## Amuc_0111 (Dihydroorotase, multifunctional complex type), Akkermansia muciniphila [B2ULR2]

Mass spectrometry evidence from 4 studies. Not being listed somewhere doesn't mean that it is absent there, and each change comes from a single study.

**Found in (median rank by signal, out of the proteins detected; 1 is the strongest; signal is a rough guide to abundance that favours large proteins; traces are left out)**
- cultured cells	no. 370 of 1100 (2 studies, 320 to 420)
- feces (Mus musculus with Bacteroides caecimuris with Akkermansia muciniphila)	no. 2200 of 3900 (1 study)

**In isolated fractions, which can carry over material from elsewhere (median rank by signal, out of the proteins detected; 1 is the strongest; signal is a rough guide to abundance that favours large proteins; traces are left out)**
- cultured cells, EV-free supernatant	no. 240 of 1000 (1 study)

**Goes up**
- feces of gnotobiotic mice colonized with Bacteroides caecimuris; added Akkermansia muciniphila vs Bacteroides caecimuris alone, in control mice: quantified only in wild type, +Akkermansia (n=6)
- feces of gnotobiotic mice colonized with Bacteroides caecimuris; added Akkermansia muciniphila vs Bacteroides caecimuris alone, in Hsp60-deleted mice: quantified only in Hsp60 deletion, +Akkermansia (n=6)

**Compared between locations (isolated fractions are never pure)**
- secreted fractions of Akkermansia muciniphila culture medium; extracellular vesicles vs EV-free supernatant: 3-fold lower (n=3)